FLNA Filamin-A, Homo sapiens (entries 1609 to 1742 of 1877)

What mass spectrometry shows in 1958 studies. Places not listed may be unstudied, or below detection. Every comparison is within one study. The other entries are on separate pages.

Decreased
* interferon gamma (M1 polarisation) vs M-CSF-only control — surface proteins of human monocyte-derived macrophages differentiated in culture from CD14+ blood monocytes — 1.8x (n=2)
* differentiation time point 10 vs time point 1 — human iPSC-derived patterned motor neurons — 3x (n=2)
* day 21 neural stem cells vs day 0 iPSCs — 3D neural stem cell spheroids derived from human SBAD2 iPSCs by neural induction vs human SBAD2 induced pluripotent stem cells — 2.2x (n=5)
* diclofenac (6 h) vs untreated — primary human hepatocytes in culture — 1.6x (n=3)
* palbociclib alone (enlarged) vs palbociclib plus Torin1 for 6 days — human RPE1 cells arrested in G1 with palbociclib — 1.5x (n=3)
* enlarged cells vs contact-inhibited cells, both in palbociclib for 6 days — human RPE1 cells arrested in G1 with palbociclib — 1.3x (n=3)
* 10 µM TBBPS vs DMSO (4 days) — in vitro differentiated human SGBS adipocytes — 1.5x (n=4)
* rosiglitazone vs DMSO (8 days) — in vitro differentiated human SGBS adipocytes — 1.6x (n=3)
* 10 µM TBBPS vs DMSO (8 days) — in vitro differentiated human SGBS adipocytes — 1.7x (n=4)
* 10 µM TCBPS vs DMSO (8 days) — in vitro differentiated human SGBS adipocytes — 1.6x (n=4)
* differentiated vs undifferentiated, wild type — human SH-SY5Y neuroblastoma cells — 2.2x (n=3)
* PRDX6 knockout vs wild type — human SNU475 hepatocarcinoma cells — 1.5x (n=4)
* periprosthetic joint infection vs non-infectious arthroplasty failure — sonicate fluid from arthroplasty components removed at revision surgery from people — 1.5x (n=24)
* SW620 vs SW480 cells — human SW620 colorectal adenocarcinoma cells vs human SW480 colorectal adenocarcinoma cells — 1.3x (n=3)
* chronic vs acute stimulation at day 8 — in vitro stimulated primary human T cells — 2.1x (n=3)
* squamous cell carcinoma vs basal cell carcinoma — tumour interstitial fluid from human skin tumour biopsies — 2x (n=7)
* fibroid vs myometrium — uterine fibroid tissue from women undergoing surgery vs uterine myometrium tissue from women undergoing surgery for uterine fibroids — 1.4x (n=39)
* TA shRNA knockdown vs no knockdown, both with doxycycline for 9 days — human WaGa Merkel cell carcinoma cells — 2.4x (n=3)
* TA shRNA knockdown vs wild type (10 days) — human WaGa Merkel cell carcinoma cells — 2.5x (n=3)

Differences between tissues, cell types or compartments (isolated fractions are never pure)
* embryonal carcinoma cells vs foreskin fibroblasts — Homo sapiens — 2.6x lower (n=3)
* late vs early endosomes, infected without amphotericin B — Homo sapiens A549 cells — 2.2x lower (n=3)
* interfascicular matrix vs fascicles, middle-aged Achilles tendon — Homo sapiens Achilles tendon — quantified only in AT IFM middle-aged (n=5)
* interfascicular matrix vs fascicles, old Achilles tendon — Homo sapiens Achilles tendon — quantified only in AT IFM old (n=4)
* primary adipocytes vs stromal vascular fraction — Homo sapiens — 2.1x lower (n=7)
* interfascicular matrix vs fascicles, old anterior tibialis tendon — Homo sapiens anterior tibialis tendon — quantified only in ATT IFM old (n=5)
* anion exchange late peak vs protein extract — guanidine-HCl extracts of thoracic aortic aneurysm tissue from patients — 1.8x higher (n=3)
* anion exchange early peak vs protein extract — guanidine-HCl extracts of thoracic aortic aneurysm tissue from patients — 2x higher (n=3)
* heparin cation exchange peak vs protein extract — guanidine-HCl extracts of thoracic aortic aneurysm tissue from patients — 2.1x higher (n=4)
* EV-rich SEC fraction vs bulk protein SEC fraction — Homo sapiens ascites — 7.8x higher (n=12)
* blood outgrowth endothelial cells vs umbilical vein endothelial cells, both untreated — Homo sapiens — 1.7x higher (n=3)
* density fraction 8 vs fraction 1 — extracellular vesicles isolated by density gradient from postmortem brain tissue of individuals with Alzheimer's disease — 2.1x lower (n=5)
* CAF secretome vs colorectal cancer cell secretome — Homo sapiens culture medium — 1.9x higher (n=9)
* cancer-associated fibroblasts vs cancer cell lines — Homo sapiens — 5.6x higher (n=3)
* nucleus vs cytosol, resting cells — Homo sapiens CD4+ T cells — 4.6x lower (n=3)
* membrane/organelle fraction vs cytosol, resting cells — Homo sapiens CD4+ T cells — 3.8x lower (n=3)
* CD8+ T cells vs B cells — Homo sapiens — 3.1x higher (n=4)
* isolated cerebral vessels vs bulk cortical tissue — cortical brain tissue of healthy adult humans — 11x higher (n=4)
* cerebrospinal fluid vs blood plasma, medulloblastoma patients — Homo sapiens extracellular vesicles — 1.7x higher (n=3)
* cortical plate vs ventricular zone — microdissected layers of human developing neocortex — 6.8x lower (n=4, technical repeats)
* exomeres vs extracellular vesicle pellet, 2D culture — conditioned medium of human DiFi colorectal cancer cells — 2.4x higher (n=3)
* supermeres vs extracellular vesicle pellet, 2D culture — conditioned medium of human DiFi colorectal cancer cells — 2.6x higher (n=3)
* non-vesicular fraction vs small EVs — conditioned medium of human DiFi colorectal cancer cells grown in a 3D hollow-fiber bioreactor — 2.9x higher (n=4)
* dorsal subventricular zone vs cerebral cortex — formalin-fixed paraffin-embedded mid-gestation human fetal brain tissue (14-16 gestational weeks) — 5.2x higher (n=6)
* embryonic stem cells vs foreskin fibroblasts — Homo sapiens — 2.6x lower (n=3)
* FOXJ1-positive vs FOXJ1-negative epithelium — laser-microdissected epithelial cells from human fallopian tube lesions and high-grade serous carcinoma — 2.4x lower (n=25)
* fibroblasts vs embryonic stem cells — Homo sapiens — 2.2x higher (n=3)
* fibroblastic focus vs adjacent alveoli — Homo sapiens — 1.8x higher (n=6)
* fibroblastic foci vs IPF alveoli — laser-capture microdissected formalin-fixed lung tissue from humans — 3.4x higher (n=12)
* fibroblasts vs iPSCs — Homo sapiens — 2.9x higher (n=3)
* foreskin fibroblasts vs H9 embryonic stem cells — Homo sapiens — 1.8x higher (n=3)
* nuclear vs cytoplasmic fraction, mock-infected — Homo sapiens foreskin fibroblasts — 6.3x lower (n=3)
* tumor cell regions vs cancer-associated fibroblast regions — Homo sapiens — 34x lower (n=3)
* yellow vs red HAVOC partition — FFPE IDH-wild-type glioblastoma tissue sections — 1.7x higher (n=3)
* plasma membrane vs crude membrane in HBMEC/ciB cells — Homo sapiens HBMEC/ciB cells — 1.5x higher (n=3)
* plasma membrane vs crude membrane in hCMEC/D3 cells — Homo sapiens hCMEC/D3 cells — 1.6x higher (n=3)
* nuclear fraction vs cytoplasmic fraction — Homo sapiens HEK293F cells — 1.5x higher (n=4)
* microsomes vs cell lysate — human HEK293T cells expressing cleavable epitope-tagged REEP5 — 1.5x lower (n=3)
* microsomes vs cell lysate — human HEK293T cells expressing cleavable epitope-tagged SEC61b — 1.4x lower (n=3)
* hepatic stellate cells vs hepatocytes — Homo sapiens — 140x higher (n=3)
* HepG2 cells vs PH5CH hepatocytes — Homo sapiens — 2x lower (n=3)
* HT-29 cells vs iPSCs — Homo sapiens — 2.1x lower (n=3)
* HUVECs vs iPSCs — Homo sapiens — 1.6x higher (n=3)
* neurites vs somata, wild-type ZNF804A — Homo sapiens iPSC-derived cortical neurons — 1.7x higher (n=5)
* KURAMOCHI vs OVSAHO cells — Homo sapiens — 3.3x higher (n=6)
* KURAMOCHI vs NIHOVCAR3 cells — Homo sapiens — 1.9x higher (n=6)
* KURAMOCHI vs CAOV3 cells — Homo sapiens — 2.1x higher (n=6)
* left atrium vs left ventricle — human heart tissue biopsies from patients undergoing mitral valve surgery — 4x higher (n=3)
* CD44-negative GLAST-negative oligodendrocyte-like cells vs CD44-positive GLAST-positive astrocyte-like cells — sorted cells of the IDH1-mutant astrocytoma-derived line LGG275 after growth factor withdrawal — 2.9x lower (n=3)
* liver sinusoidal endothelial cells vs hepatocytes — Homo sapiens — 40x higher (n=3)
* blood vessels vs alveoli — laser-microdissected formalin-fixed paraffin-embedded lung sections from people with idiopathic pulmonary fibrosis — 7.1x higher (n=3)
* MoVes vs small EVs — extracellular vesicles from human MDA-MB-231 breast cancer cells — 1.7x higher (n=3)
* MDA-MB-453 exosomes vs MCF7 exosomes — Homo sapiens extracellular vesicles — 4.4x higher (n=4)
* extracellular vesicle fraction vs soluble factor fraction — serum-free conditioned medium of human MRC5 lung fibroblasts — 3.4x lower (n=5)
* hSYN1::dTomato+ neurons vs SOX2::EGFP+ progenitors at day 40 — Homo sapiens — 2.4x lower (n=3)
* hSYN1::dTomato+ neurons vs SOX2::EGFP+ progenitors at day 60 — Homo sapiens — 2.7x lower (n=3)
* hSYN1::dTomato+ neurons vs SOX2::EGFP+ progenitors at day 90 — Homo sapiens — 2.4x lower (n=3)
* hSYN1::dTomato+ neurons vs SOX2::EGFP+ progenitors at day 120 — Homo sapiens — 2.2x lower (n=3)
* stroma vs tumor epithelium — Homo sapiens — 7x higher (n=15)
* PC3 vs 22RV1 cells, both vehicle controls in full medium — Homo sapiens — 12x higher (n=2)
* regulatory T cells vs conventional CD4+ T cells — Homo sapiens — 1.6x higher (n=3)
* tumor cell compartment vs stroma compartment, primary tumor — Homo sapiens — 100x lower (n=12)
* small membrane-bound remnants vs cell lysate — human SW480 colorectal cancer cells — 1.9x higher (n=3)
* large extracellular vesicles vs cell lysate — human SW620 colorectal cancer cells — 1.7x higher (n=3)
* fibroblast-like synoviocytes vs mesenchymal stromal cells — Homo sapiens — 2.6x lower (n=5)
* extruded nanovesicles vs whole cell lysate — Homo sapiens trophectoderm stem cells — 2.5x lower (n=5)
* extracellular vesicles vs whole cell lysate — Homo sapiens trophectoderm stem cells — 1.9x lower (n=6)
* U-937 cells vs Jurkat cells — Homo sapiens — 2.4x lower (n=3, technical repeats)

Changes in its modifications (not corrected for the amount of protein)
* K1399 acetylation (P21333): HDAC3 knockout with catalytically inactive HDAC3 vs wild type — human HAP1 cells — 1.3x higher (n=3)
* K338 acetylation (P21333): HDAC3 knockout with catalytically inactive HDAC3 vs wild type — human HAP1 cells — 2x higher (n=3)
* K837 acetylation (P21333): KANSL2 knockout vs wild type — human JJN3 multiple myeloma cells — 1.6x lower (n=4)
* K874 acetylation (P21333): MS-275 (3 µM, 24 h) vs untreated — human HAP1 cells — 1.6x higher (n=3)
* S1055 phosphorylation (P21333): USP7 inhibitor (2 h) vs untreated — human retinal pigment epithelial cells — 4.2x higher (n=3)
* S1055 phosphorylation (P21333): okadaic acid vs untreated — human retinal pigment epithelial cells — 5.8x higher (n=3)
* S1084 phosphorylation (P21333): hypoxia and glucose deprivation vs normoxia and glucose-replete — human 5637 bladder cancer cells — 3.7x lower (n=3)
* S1084 phosphorylation (P21333): monkeypox virus infection (12 h) vs mock — human foreskin fibroblast HFF-1 cells — 2.2x lower (n=5)
* S1084 phosphorylation (P21333): monkeypox virus infection (24 h) vs mock — human foreskin fibroblast HFF-1 cells — 2.3x lower (n=5)
* S1084 phosphorylation (P21333): long-term estrogen-deprived (LTED) vs parental, both serum-starved and unstimulated — human MCF7 breast cancer cells — 5.8x higher (n=3)
* S1084 phosphorylation (P21333): tamoxifen-resistant (TAMR) vs parental, both serum-starved and unstimulated — human MCF7 breast cancer cells — 5x higher (n=3)
* S1084 phosphorylation (P21333): vvDD-IL2 vaccinia virus infection vs mock — human PANC-1 pancreatic carcinoma cells — 1.5x lower (n=4)
* S1084 phosphorylation (P21333): DYRK1A(WT)-SFB overexpression vs parental — human RPE-1 retinal pigment epithelial cells — 1.4x lower (n=4)
* S1084 phosphorylation (P21333): kinase-dead DYRK1A(K188R)-SFB vs wild-type DYRK1A-SFB overexpression — human RPE-1 retinal pigment epithelial cells — 1.4x higher (n=4)
* S1084 phosphorylation (P21333): differentiated adipocytes (solvent) vs preadipocytes — differentiated human SGBS adipocytes at day 12 vs human SGBS preadipocytes — 5x lower (n=4)
* S1084 phosphorylation (P21333): 8 days vs 0 min of differentiation — human pluripotent stem cells differentiating into cerebral organoids — 1.3x lower (n=4)
* S1084 phosphorylation (P21333): LB-100 (4 µM, 12 h) vs untreated — human SW-480 colorectal adenocarcinoma cells — 2.6x higher (n=4)
* S1084 phosphorylation (P21333): MRTX1257 (72 h) vs DMSO — human SW837 colorectal cancer cells — 2.6x lower (n=4)
* S1084 phosphorylation (P21333): hypoxia and glucose deprivation vs normoxia and glucose-replete — human T24 bladder cancer cells — 2.6x lower (n=3)
* S1084 phosphorylation (P21333): 10 µM ALGERNON (72 h) vs untreated — human U251 glioblastoma cells — 1.7x higher (n=4)
* S1084 phosphorylation (P21333): SP600125 (10 µM, 48 h) vs DMSO — human U2OS cells — 2x higher (n=3)
* S1084 phosphorylation (P21333): ETC-159 (56 h) vs vehicle — orthotopic xenograft tumours of human HPAF-II pancreatic cancer cells in NSG mice — 4.8x lower (n=5)
* S11 phosphorylation (P21333): 10% serum (10 min) vs untreated — human ML-1 cells — 1.9x higher (n=4)
* S11 phosphorylation (P21333): okadaic acid vs untreated — human retinal pigment epithelial cells — 1.4x higher (n=3)
* S11 phosphorylation (P21333): DYRK1B-SFB overexpression (doxycycline, 36 h) vs DYRK1B control line — human RPE1 epithelial cells — 1.6x higher (n=2)
* S1301 phosphorylation (P21333): kinase-dead DYRK1A(K188R)-SFB vs wild-type DYRK1A-SFB overexpression — human RPE-1 retinal pigment epithelial cells — 1.6x lower (n=4)
* S1459 phosphorylation (P21333): CRP-XL (10 µg/ml, 5 min) vs resting — washed blood platelets from healthy adult volunteers — 1.4x lower (n=5)
* S1459 phosphorylation (P21333): MRTX1257 (72 h) vs DMSO — human NCI-H358 lung cancer cells — 1.4x lower (n=4)
* S1459 phosphorylation (P21333): long-term estrogen-deprived (LTED) vs parental, both serum-starved and unstimulated — human MCF7 breast cancer cells — 3.8x higher (n=3)
* S1459 phosphorylation (P21333): cisplatin for 24 h vs untreated, V5 control cells — human OVCAR5 ovarian cancer cells — 1.9x lower (n=4)
* S1459 phosphorylation (P21333): cisplatin for 24 h vs untreated, V5-CT45 cells — human OVCAR5 ovarian cancer cells — 3.3x lower (n=4)
* S1459 phosphorylation (P21333): DYRK1B-SFB overexpression (doxycycline, 36 h) vs DYRK1B control line — human RPE1 epithelial cells — 1.5x lower (n=2)
* S1459 phosphorylation (P21333): MRTX1257 (72 h) vs DMSO — human SW837 colorectal cancer cells — 1.6x lower (n=4)
* S1533 phosphorylation (P21333): CRP-XL (10 µg/ml, 5 min) vs resting — washed blood platelets from healthy adult volunteers — 13x higher (n=5)
* S1533 phosphorylation (P21333): 10% serum (10 min) vs untreated — human cardiac myocytes (HCM) in culture — 1.9x higher (n=4)
* S1533 phosphorylation (P21333): 10% serum (10 min) vs untreated — human DLD-1 cells — 1.6x higher (n=4)
* S1533 phosphorylation (P21333): MRTX1257 (24 h) vs DMSO — human NCI-H358 lung cancer cells — 1.4x lower (n=4)
* S1533 phosphorylation (P21333): MRTX1257 (24 h) vs DMSO — human MIA PaCa-2 pancreatic cancer cells — 1.6x lower (n=4)
* S1533 phosphorylation (P21333): 18 nM carfilzomib (24 h) vs DMSO — human MM.1S multiple myeloma cells — 34x higher (n=3)
* S1533 phosphorylation (P21333): vvDD-IL2 vaccinia virus infection vs mock — human PANC-1 pancreatic carcinoma cells — 2x lower (n=4)
* S1533 phosphorylation (P21333): USP7 inhibitor (2 h) vs untreated — human retinal pigment epithelial cells — 2.5x higher (n=3)
* S1533 phosphorylation (P21333): okadaic acid vs untreated — human retinal pigment epithelial cells — 3x higher (n=3)
* S1533 phosphorylation (P21333): MRTX1257 (72 h) vs DMSO — human SW837 colorectal cancer cells — 2.1x lower (n=4)
* S1630 phosphorylation (P21333): 10% serum (10 min) vs untreated — human HepG2 cells — 5.4x lower (n=4)
* S1630 phosphorylation (P21333): long-term estrogen-deprived (LTED) vs parental, both serum-starved and unstimulated — human MCF7 breast cancer cells — 15x higher (n=3)
* S1630 phosphorylation (P21333): tamoxifen-resistant (TAMR) vs parental, both serum-starved and unstimulated — human MCF7 breast cancer cells — 10x higher (n=3)
* S1630 phosphorylation (P21333): DYRK1A(WT)-SFB overexpression vs parental — human RPE-1 retinal pigment epithelial cells — 1.4x higher (n=4)